Organelle assignments of proteins in uninfected human MRC-5 fibroblasts (1 to 393 of 1181)

This is the mock-infected reference for a time course of human cytomegalovirus infection in MRC-5 human fetal lung fibroblasts. Cells were homogenized and fractionated by differential centrifugation. Each protein was assigned to the compartment whose marker proteins it co-sedimented with, giving a baseline for how proteins are distributed before infection.

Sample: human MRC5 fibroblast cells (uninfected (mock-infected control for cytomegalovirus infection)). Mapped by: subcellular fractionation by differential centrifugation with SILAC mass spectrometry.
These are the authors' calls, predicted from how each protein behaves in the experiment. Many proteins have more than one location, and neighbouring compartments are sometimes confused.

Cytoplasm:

| Gene | Name | Note |
| --- | --- | --- |
| AARS1 | Alanine--tRNA ligase, cytoplasmic |  |
| ACLY | ATP-citrate synthase |  |
| ACO1 | Cytoplasmic aconitate hydratase |  |
| ACTC1 | Actin, alpha cardiac muscle 1 |  |
| ACTN1 | Alpha-actinin-1 |  |
| ACTN4 | Alpha-actinin-4 |  |
| ACTR1A | Alpha-centractin |  |
| ACTR3 | Actin-related protein 3 |  |
| ADH5 | Alcohol dehydrogenase class-3 |  |
| AHCY | Adenosylhomocysteinase |  |
| AHCYL1 | S-adenosylhomocysteine hydrolase-like protein 1 |  |
| AHNAK | Neuroblast differentiation-associated protein AHNAK | UniProt's location: nucleus |
| AIDA | Axin interactor, dorsalization-associated protein |  |
| AK1 | Adenylate kinase isoenzyme 1 |  |
| AKAP12 | A-kinase anchor protein 12 |  |
| AKR1C2 | Aldo-keto reductase family 1 member C2 |  |
| AKT1 | RAC-alpha serine/threonine-protein kinase |  |
| ALDOA | Fructose-bisphosphate aldolase A |  |
| ANKFY1 | Rabankyrin-5 |  |
| ANKRD13A | Ankyrin repeat domain-containing protein 13A | UniProt's location: cell membrane and late endosome |
| ANXA1 | Annexin A1 |  |
| ANXA11 | Annexin A11 |  |
| ANXA2 | Annexin A2 | UniProt's location: secreted and extracellular space |
| ANXA4 | Annexin A4 | UniProt's location: zymogen granule membrane |
| ANXA5 | Annexin A5 |  |
| ANXA6 | Annexin A6 |  |
| ANXA7 | Annexin A7 |  |
| APPL2 | DCC-interacting protein 13-beta |  |
| APRT | Adenine phosphoribosyltransferase |  |
| ARCN1 | Coatomer subunit delta |  |
| ARF1 | ADP-ribosylation factor 1 | UniProt's location: Golgi and synapse |
| ARHGAP1 | Rho GTPase-activating protein 1 |  |
| ARHGDIA | Rho GDP-dissociation inhibitor 1 |  |
| ARL1 | ADP-ribosylation factor-like protein 1 | UniProt's location: Golgi and membrane |
| ARPC1A | Actin-related protein 2/3 complex subunit 1A |  |
| ARPC2 | Actin-related protein 2/3 complex subunit 2 |  |
| ARVCF | Splicing regulator ARVCF |  |
| ASNS | Asparagine synthetase [glutamine-hydrolyzing] |  |
| ATIC | Bifunctional purine biosynthesis protein ATIC |  |
| ATP13A3 | Polyamine-transporting ATPase 13A3 | UniProt's location: recycling endosome membrane and early endosome membrane |
| ATP6V1A | V-type proton ATPase catalytic subunit A |  |
| ATP6V1B2 | V-type proton ATPase subunit B, brain isoform |  |
| ATP6V1D | V-type proton ATPase subunit D |  |
| BAG3 | BAG family molecular chaperone regulator 3 |  |
| BCAT1 | Branched-chain-amino-acid aminotransferase, cytosolic |  |
| BIN1 | Myc box-dependent-interacting protein 1 |  |
| BLVRA | Biliverdin reductase A |  |
| BLVRB | Flavin reductase (NADPH) |  |
| BRK1 | Protein BRICK1 |  |
| BROX | BRO1 domain-containing protein BROX | UniProt's location: nucleus |
| BZW1 | eIF5-mimic protein 2 |  |
| CAB39 | Calcium-binding protein 39 |  |
| CALD1 | Caldesmon |  |
| CAMK2D | Calcium/calmodulin-dependent protein kinase type II subunit delta | UniProt's location: cell membrane and sarcolemma |
| CAND1 | Cullin-associated NEDD8-dissociated protein 1 |  |
| CAP1 | Adenylyl cyclase-associated protein 1 | UniProt's location: cell membrane |
| CAP2 | Adenylyl cyclase-associated protein 2 | UniProt's location: cell membrane |
| CAPN1 | Calpain-1 catalytic subunit |  |
| CAPN2 | Calpain-2 catalytic subunit |  |
| CAPNS1 | Calpain small subunit 1 |  |
| CAPZB | F-actin-capping protein subunit beta |  |
| CARHSP1 | Calcium-regulated heat-stable protein 1 |  |
| CARS1 | Cysteine--tRNA ligase, cytoplasmic |  |
| CAST | Calpastatin |  |
| CCT2 | T-complex protein 1 subunit beta |  |
| CCT3 | T-complex protein 1 subunit gamma |  |
| CCT4 | T-complex protein 1 subunit delta |  |
| CCT5 | T-complex protein 1 subunit epsilon |  |
| CCT6A | T-complex protein 1 subunit zeta |  |
| CCT7 | T-complex protein 1 subunit eta |  |
| CCT8 | T-complex protein 1 subunit theta |  |
| CD99 | CD99 antigen | UniProt's location: membrane |
| CDC37 | Hsp90 co-chaperone Cdc37 |  |
| CDV3 | Protein CDV3 homolog |  |
| CFL2 | Cofilin-2 |  |
| CHMP2B | Charged multivesicular body protein 2b |  |
| CHMP3 | Charged multivesicular body protein 3 |  |
| CKB | Creatine kinase B-type |  |
| CLIC1 | Chloride intracellular channel protein 1 |  |
| CLIC4 | Chloride intracellular channel protein 4 |  |
| CMPK1 | UMP-CMP kinase |  |
| CNDP2 | Cytosolic non-specific dipeptidase |  |
| CNN1 | Calponin-1 |  |
| CNN2 | Calponin-2 |  |
| CNN3 | Calponin-3 |  |
| COPA | Coatomer subunit alpha |  |
| COPB1 | Coatomer subunit beta |  |
| COPG1 | Coatomer subunit gamma-1 |  |
| COPS2 | COP9 signalosome complex subunit 2 |  |
| COPS6 | COP9 signalosome complex subunit 6 |  |
| CORO1B | Coronin-1B |  |
| COTL1 | Coactosin-like protein |  |
| CPNE1 | Copine-1 |  |
| CPNE3 | Copine-3 |  |
| CRIP2 | Cysteine-rich protein 2 |  |
| CRK | Adapter molecule crk |  |
| CRKL | Crk-like protein |  |
| CSDE1 | Cold shock domain-containing protein E1 |  |
| CSE1L | Exportin-2 |  |
| CSRP1 | Cysteine and glycine-rich protein 1 | UniProt's location: nucleus |
| CSRP2 | Cysteine and glycine-rich protein 2 | UniProt's location: nucleus |
| CTTN | Src substrate cortactin |  |
| CUL5 | Cullin-5 | UniProt's location: nucleus |
| CYFIP1 | Cytoplasmic FMR1-interacting protein 1 |  |
| CYRIB | CYFIP-related Rac1 interactor B | UniProt's location: membrane and mitochondrion |
| DBI | Acyl-CoA-binding protein | UniProt's location: endoplasmic reticulum and Golgi |
| DCTN1 | Dynactin subunit 1 |  |
| DDAH2 | Putative hydrolase DDAH2 |  |
| DDB1 | DNA damage-binding protein 1 |  |
| DNAJA1 | DnaJ homolog subfamily A member 1 |  |
| DNAJA2 | DnaJ homolog subfamily A member 2 | UniProt's location: membrane |
| DNAJB1 | DnaJ homolog subfamily B member 1 |  |
| DNAJB2 | DnaJ homolog subfamily B member 2 |  |
| DPP3 | Dipeptidyl peptidase 3 |  |
| DPYSL2 | Dihydropyrimidinase-related protein 2 |  |
| DYNLRB1 | Dynein light chain roadblock-type 1 |  |
| EEF1A1 | Elongation factor 1-alpha 1 |  |
| EEF1G | Elongation factor 1-gamma |  |
| EEF2 | Elongation factor 2 |  |
| EFHD2 | EF-hand domain-containing protein D2 | UniProt's location: membrane raft |
| EHD1 | EH domain-containing protein 1 | UniProt's location: recycling endosome membrane and early endosome membrane |
| EHD4 | EH domain-containing protein 4 | UniProt's location: early endosome membrane and recycling endosome membrane |
| EIF3A | Eukaryotic translation initiation factor 3 subunit A |  |
| EIF3B | Eukaryotic translation initiation factor 3 subunit B |  |
| EIF3C | Eukaryotic translation initiation factor 3 subunit C |  |
| EIF3I | Eukaryotic translation initiation factor 3 subunit I |  |
| EIF3K | Eukaryotic translation initiation factor 3 subunit K |  |
| EIF3L | Eukaryotic translation initiation factor 3 subunit L |  |
| EIF3M | Eukaryotic translation initiation factor 3 subunit M |  |
| EIF4A1 | Eukaryotic initiation factor 4A-I |  |
| EIF4B | Eukaryotic translation initiation factor 4B |  |
| EIF4G2 | Eukaryotic translation initiation factor 4 gamma 2 |  |
| EIF5 | Eukaryotic translation initiation factor 5 |  |
| EIF5A | Eukaryotic translation initiation factor 5A-1 |  |
| ELOB | Elongin-B | UniProt's location: nucleus |
| ENO1 | Alpha-enolase |  |
| EPG5 | Ectopic P granules protein 5 homolog |  |
| EPRS1 | Bifunctional glutamate/proline--tRNA ligase |  |
| ESD | S-formylglutathione hydrolase |  |
| ETF1 | Eukaryotic peptide chain release factor subunit 1 |  |
| EZR | Ezrin |  |
| FAM114A1 | Protein NOXP20 |  |
| FASN | Fatty acid synthase |  |
| FBLIM1 | Filamin-binding LIM protein 1 |  |
| FDPS | Farnesyl pyrophosphate synthase |  |
| FERMT2 | Fermitin family homolog 2 |  |
| FHL2 | Four and a half LIM domains protein 2 |  |
| FKBP1A | Peptidyl-prolyl cis-trans isomerase FKBP1A |  |
| FKBP4 | Peptidyl-prolyl cis-trans isomerase FKBP4 |  |
| FLNC | Filamin-C |  |
| FNTA | Protein farnesyltransferase/geranylgeranyltransferase type-1 subunit alpha |  |
| FRMD8 | FERM domain-containing protein 8 |  |
| FSCN1 | Fascin |  |
| FYCO1 | FYVE and coiled-coil domain-containing protein 1 |  |
| G6PD | Glucose-6-phosphate 1-dehydrogenase |  |
| GART | Trifunctional purine biosynthetic protein adenosine-3 |  |
| GBE1 | 1,4-alpha-glucan-branching enzyme |  |
| GDI1 | Rab GDP dissociation inhibitor alpha |  |
| GDI2 | Rab GDP dissociation inhibitor beta |  |
| GET3 | ATPase GET3 |  |
| GFPT1 | Glutamine--fructose-6-phosphate aminotransferase [isomerizing] 1 |  |
| GLO1 | Lactoylglutathione lyase |  |
| GLRX | Glutaredoxin-1 |  |
| GOLGA2 | Golgin subfamily A member 2 |  |
| GOT1 | Aspartate aminotransferase, cytoplasmic |  |
| GPI | Glucose-6-phosphate isomerase |  |
| GPS1 | COP9 signalosome complex subunit 1 |  |
| GSN | Gelsolin |  |
| GSPT1 | Eukaryotic peptide chain release factor GTP-binding subunit ERF3A |  |
| GSS | Glutathione synthetase |  |
| GSTM3 | Glutathione S-transferase Mu 3 |  |
| GYG1 | Glycogenin-1 |  |
| HARS1 | Histidine--tRNA ligase, cytoplasmic |  |
| HERC4 | Probable E3 ubiquitin-protein ligase HERC4 |  |
| HGS | Hepatocyte growth factor-regulated tyrosine kinase substrate |  |
| HINT1 | Adenosine 5'-monophosphoramidase HINT1 |  |
| HOOK3 | Protein Hook homolog 3 |  |
| HPCAL1 | Hippocalcin-like protein 1 | UniProt's location: membrane |
| HSP90AA1 | Heat shock protein HSP 90-alpha |  |
| HSP90AB1 | Heat shock protein HSP 90-beta |  |
| HSPA4 | Heat shock 70 kDa protein 4 |  |
| HSPB1 | Heat shock protein beta-1 |  |
| HSPB6 | Heat shock protein beta-6 |  |
| HSPH1 | Heat shock protein 105 kDa |  |
| IDH1 | Isocitrate dehydrogenase [NADP] cytoplasmic |  |
| IGF2BP3 | Insulin-like growth factor 2 mRNA-binding protein 3 |  |
| INF2 | Inverted formin-2 |  |
| IPO7 | Importin-7 |  |
| IPO9 | Importin-9 |  |
| ISG15 | Ubiquitin-like protein ISG15 |  |
| KATNAL2 | Katanin p60 ATPase-containing subunit A-like 2 |  |
| KCTD10 | BTB/POZ domain-containing adapter for CUL3-mediated RhoA degradation protein 3 | UniProt's location: nucleus |
| KCTD12 | BTB/POZ domain-containing protein KCTD12 | UniProt's location: presynaptic cell membrane and postsynaptic cell membrane |
| KLC1 | Kinesin light chain 1 |  |
| KPNA3 | Importin subunit alpha-4 |  |
| KPNB1 | Importin subunit beta-1 |  |
| LASP1 | LIM and SH3 domain protein 1 |  |
| LDHA | L-lactate dehydrogenase A chain |  |
| LDHB | L-lactate dehydrogenase B chain |  |
| LPP | Lipoma-preferred partner |  |
| LRRC57 | Leucine-rich repeat-containing protein 57 | UniProt's location: membrane |
| MAP1LC3B | Microtubule-associated protein 1 light chain 3 beta |  |
| MAP2K2 | Dual specificity mitogen-activated protein kinase kinase 2 |  |
| MAPK1 | Mitogen-activated protein kinase 1 |  |
| MARCKSL1 | MARCKS-related protein |  |
| MARK3 | MAP/microtubule affinity-regulating kinase 3 |  |
| MDH1 | Malate dehydrogenase, cytoplasmic |  |
| MEAK7 | MTOR-associated protein MEAK7 |  |
| MGLL | Monoglyceride lipase |  |
| MGRN1 | E3 ubiquitin-protein ligase MGRN1 |  |
| MSN | Moesin |  |
| MTAP | S-methyl-5'-thioadenosine phosphorylase |  |
| MVP | Major vault protein |  |
| NACA | Nascent polypeptide-associated complex subunit alpha, muscle-specific form |  |
| NAGK | N-acetyl-D-glucosamine kinase |  |
| NAP1L1 | Nucleosome assembly protein 1-like 1 |  |
| NAPA | Alpha-soluble NSF attachment protein | UniProt's location: cell membrane |
| NARS1 | Asparagine--tRNA ligase, cytoplasmic |  |
| NECAP2 | Adaptin ear-binding coat-associated protein 2 |  |
| NEDD8 | Ubiquitin-like protein NEDD8 | UniProt's location: nucleus |
| NIBAN1 | Protein Niban 1 |  |
| NIBAN2 | Protein Niban 2 |  |
| NME1 | Nucleoside diphosphate kinase A |  |
| NRAS | GTPase NRas | UniProt's location: cell membrane and Golgi |
| NRBP1 | Nuclear receptor-binding protein |  |
| NSF | Vesicle-fusing ATPase |  |
| NT5C2 | Cytosolic purine 5'-nucleotidase |  |
| NUDC | Nuclear migration protein nudC |  |
| OLA1 | Obg-like ATPase 1 |  |
| OPTN | Optineurin |  |
| OSBP | Oxysterol-binding protein 1 |  |
| OSTF1 | Osteoclast-stimulating factor 1 |  |
| OTUB1 | Ubiquitin thioesterase OTUB1 |  |
| PAFAH1B1 | Platelet-activating factor acetylhydrolase IB subunit beta |  |
| PAICS | Bifunctional phosphoribosylaminoimidazole carboxylase/phosphoribosylaminoimidazole succinocarboxamide synthetase |  |
| PAK2 | Serine/threonine-protein kinase PAK 2 |  |
| PALLD | Palladin |  |
| PALM | Paralemmin-1 | UniProt's location: cell membrane and cell projection |
| PAPSS2 | Bifunctional 3'-phosphoadenosine 5'-phosphosulfate synthase 2 |  |
| PARP4 | Protein mono-ADP-ribosyltransferase PARP4 |  |
| PARVA | Alpha-parvin |  |
| PCLO | Protein piccolo | UniProt's location: presynaptic active zone |
| PDCD10 | Programmed cell death protein 10 |  |
| PDCD5 | Programmed cell death protein 5 |  |
| PDCD6IP | Programmed cell death 6-interacting protein |  |
| PDE5A | cGMP-specific 3',5'-cyclic phosphodiesterase |  |
| PDLIM1 | PDZ and LIM domain protein 1 |  |
| PDLIM2 | PDZ and LIM domain protein 2 |  |
| PDLIM4 | PDZ and LIM domain protein 4 |  |
| PDLIM5 | PDZ and LIM domain protein 5 |  |
| PDLIM7 | PDZ and LIM domain protein 7 |  |
| PEA15 | Astrocytic phosphoprotein PEA-15 |  |
| PEBP1 | Phosphatidylethanolamine-binding protein 1 |  |
| PFKP | ATP-dependent 6-phosphofructokinase, platelet type |  |
| PFN2 | Profilin-2 |  |
| PGAM1 | Phosphoglycerate mutase 1 |  |
| PGD | 6-phosphogluconate dehydrogenase, decarboxylating |  |
| PGK1 | Phosphoglycerate kinase 1 |  |
| PGLS | 6-phosphogluconolactonase |  |
| PGM1 | Phosphoglucomutase-1 |  |
| PHGDH | D-3-phosphoglycerate dehydrogenase |  |
| PHLDA2 | Pleckstrin homology-like domain family A member 2 |  |
| PHPT1 | 14 kDa phosphohistidine phosphatase |  |
| PI4KA | Phosphatidylinositol 4-kinase alpha |  |
| PITPNB | Phosphatidylinositol transfer protein beta isoform | UniProt's location: Golgi and endoplasmic reticulum |
| PLCB3 | 1-phosphatidylinositol 4,5-bisphosphate phosphodiesterase beta-3 |  |
| PLCD1 | 1-phosphatidylinositol 4,5-bisphosphate phosphodiesterase delta-1 |  |
| PLEKHO2 | Pleckstrin homology domain-containing family O member 2 |  |
| PLIN3 | Perilipin-3 |  |
| PLS3 | Plastin-3 |  |
| PPA1 | Inorganic pyrophosphatase |  |
| PPIA | Peptidyl-prolyl cis-trans isomerase A |  |
| PPP1CA | Serine/threonine-protein phosphatase PP1-alpha catalytic subunit |  |
| PPP1CB | Serine/threonine-protein phosphatase PP1-beta catalytic subunit |  |
| PPP2CA | Serine/threonine-protein phosphatase 2A catalytic subunit alpha isoform |  |
| PPP2R1A | Serine/threonine-protein phosphatase 2A 65 kDa regulatory subunit A alpha isoform |  |
| PPP3CB | Serine/threonine-protein phosphatase 2B catalytic subunit beta isoform |  |
| PRDX1 | Peroxiredoxin-1 |  |
| PRDX2 | Peroxiredoxin-2 |  |
| PRDX6 | Peroxiredoxin-6 |  |
| PRKAA1 | 5'-AMP-activated protein kinase catalytic subunit alpha-1 |  |
| PRKACA | cAMP-dependent protein kinase catalytic subunit alpha |  |
| PRKAR1A | cAMP-dependent protein kinase type I-alpha regulatory subunit | UniProt's location: cell membrane |
| PRKAR2A | cAMP-dependent protein kinase type II-alpha regulatory subunit |  |
| PRMT1 | Protein arginine N-methyltransferase 1 |  |
| PSAT1 | Phosphoserine aminotransferase |  |
| PSMA1 | Proteasome subunit alpha type-1 |  |
| PSMA2 | Proteasome subunit alpha type-2 |  |
| PSMA3 | Proteasome subunit alpha type-3 |  |
| PSMA4 | Proteasome subunit alpha type-4 |  |
| PSMA5 | Proteasome subunit alpha type-5 |  |
| PSMA7 | Proteasome subunit alpha type-7 |  |
| PSMB1 | Proteasome subunit beta type-1 |  |
| PSMB2 | Proteasome subunit beta type-2 |  |
| PSMB4 | Proteasome subunit beta type-4 |  |
| PSMB7 | Proteasome subunit beta type-7 |  |
| PSMC1 | 26S proteasome regulatory subunit 4 |  |
| PSMC2 | 26S proteasome regulatory subunit 7 |  |
| PSMC3 | 26S proteasome regulatory subunit 6A |  |
| PSMC4 | 26S proteasome regulatory subunit 6B |  |
| PSMC5 | 26S proteasome regulatory subunit 8 |  |
| PSMC6 | 26S proteasome regulatory subunit 10B |  |
| PSMD1 | 26S proteasome non-ATPase regulatory subunit 1 |  |
| PSMD2 | 26S proteasome non-ATPase regulatory subunit 2 |  |
| PSMD3 | 26S proteasome non-ATPase regulatory subunit 3 |  |
| PSMD5 | 26S proteasome non-ATPase regulatory subunit 5 |  |
| PSMD8 | 26S proteasome non-ATPase regulatory subunit 8 |  |
| PSME1 | Proteasome activator complex subunit 1 |  |
| PSME2 | Proteasome activator complex subunit 2 |  |
| PSTPIP2 | Proline-serine-threonine phosphatase-interacting protein 2 |  |
| PTGR1 | Prostaglandin reductase 1 |  |
| PTPA | Serine/threonine-protein phosphatase 2A activator |  |
| PXN | Paxillin |  |
| PYGB | Glycogen phosphorylase, brain form |  |
| RAB22A | Ras-related protein Rab-22A |  |
| RACK1 | Small ribosomal subunit protein RACK1 |  |
| RAD23B | UV excision repair protein RAD23 homolog B |  |
| RAN | GTP-binding nuclear protein Ran |  |
| RANBP1 | Ran-specific GTPase-activating protein |  |
| RANGAP1 | Ran GTPase-activating protein 1 |  |
| RAP1GDS1 | Rap1 GTPase-GDP dissociation stimulator 1 |  |
| RARS1 | Arginine--tRNA ligase, cytoplasmic |  |
| RDX | Radixin |  |
| RHEB | GTP-binding protein Rheb |  |
| RHOA | Transforming protein RhoA |  |
| RHOC | Rho-related GTP-binding protein RhoC | UniProt's location: cell membrane and cleavage furrow |
| RIN1 | Ras and Rab interactor 1 |  |
| RNH1 | Ribonuclease inhibitor |  |
| RNPEP | Aminopeptidase B | UniProt's location: secreted |
| ROCK1 | Rho-associated protein kinase 1 |  |
| RPGRIP1 | X-linked retinitis pigmentosa GTPase regulator-interacting protein 1 | UniProt's location: cell projection and cilium |
| RPL19 | Large ribosomal subunit protein eL19 |  |
| RPS16 | Small ribosomal subunit protein uS9 |  |
| RPS19 | Small ribosomal subunit protein eS19 |  |
| RPS25 | Small ribosomal subunit protein eS25 |  |
| RPS28 | Small ribosomal subunit protein eS28 |  |
| RPS6 | Small ribosomal subunit protein eS6 |  |
| RPSA | Small ribosomal subunit protein uS2 |  |
| RTN1 | Reticulon-1 | UniProt's location: endoplasmic reticulum and Golgi |
| RUVBL2 | RuvB-like 2 |  |
| S100A10 | Protein S100-A10 |  |
| S100A11 | Protein S100-A11 |  |
| S100A13 | Protein S100-A13 |  |
| S100A16 | Protein S100-A16 |  |
| S100A6 | Protein S100-A6 |  |
| SAR1A | Small COPII coat GTPase SAR1A |  |
| SARS1 | Serine--tRNA ligase, cytoplasmic |  |
| SBDS | Ribosome maturation protein SBDS |  |
| SCFD1 | Sec1 family domain-containing protein 1 |  |
| SCRN1 | Secernin-1 |  |
| SEC13 | Protein SEC13 homolog |  |
| SEC23A | Protein transport protein Sec23A |  |
| SEC24D | Protein transport protein Sec24D |  |
| SELENBP1 | Methanethiol oxidase |  |
| SERINC3 | Serine incorporator 3 |  |
| SFN | 14-3-3 protein sigma |  |
| SH2D4A | SH2 domain-containing protein 4A |  |
| SH3BGRL3 | SH3 domain-binding glutamic acid-rich-like protein 3 |  |
| SLC9A7 | Sodium/hydrogen exchanger 7 | UniProt's location: Golgi and recycling endosome membrane |
| SLK | STE20-like serine/threonine-protein kinase |  |
| SMS | Spermine synthase |  |
| SMURF2 | E3 ubiquitin-protein ligase SMURF2 |  |
| SNX1 | Sorting nexin-1 | UniProt's location: endosome membrane and Golgi |
| SNX3 | Sorting nexin-3 |  |
| SRI | Sorcin |  |
| SRM | Spermidine synthase |  |
| ST13 | Hsc70-interacting protein |  |
| STAM | Signal transducing adapter molecule 1 |  |
| STAM2 | Signal transducing adapter molecule 2 |  |
| STIP1 | Stress-induced-phosphoprotein 1 |  |
| STK10 | Serine/threonine-protein kinase 10 | UniProt's location: cell membrane |
| STMN2 | Stathmin-2 |  |
| STRAP | Serine-threonine kinase receptor-associated protein |  |
| TAGLN | Transgelin |  |
| TAGLN2 | Transgelin-2 |  |
| TALDO1 | Transaldolase |  |
| TARS1 | Threonine--tRNA ligase 1, cytoplasmic |  |
| TAX1BP1 | Tax1-binding protein 1 |  |
| TAX1BP3 | Tax1-binding protein 3 |  |
| TBC1D10B | TBC1 domain family member 10B |  |
| TBCA | Tubulin-specific chaperone A |  |
| TBCB | Tubulin-folding cofactor B |  |
| TCP1 | T-complex protein 1 subunit alpha |  |
| TGFB1I1 | Transforming growth factor beta-1-induced transcript 1 protein |  |
| TKT | Transketolase |  |
| TMSB10 | Thymosin beta-10 |  |
| TNS3 | Tensin-3 | UniProt's location: cell junction and focal adhesion |
| TOLLIP | Toll-interacting protein |  |
| TOM1 | Target of Myb1 membrane trafficking protein |  |
| TOM1L2 | TOM1-like protein 2 |  |
| TPD52L2 | Tumor protein D54 |  |
| TPI1 | Triosephosphate isomerase |  |
| TPM3 | Tropomyosin alpha-3 chain |  |

The mitochondrial class is dominated by matrix and inner-membrane proteins, including mitochondrial tRNA synthetases (AARS2, RARS2, TARS2), mitoribosome subunits and ATP synthase. The ER class includes sterol and sphingolipid enzymes such as DHCR24, KDSR and SGPL1, along with the collagen-modifying PLOD2.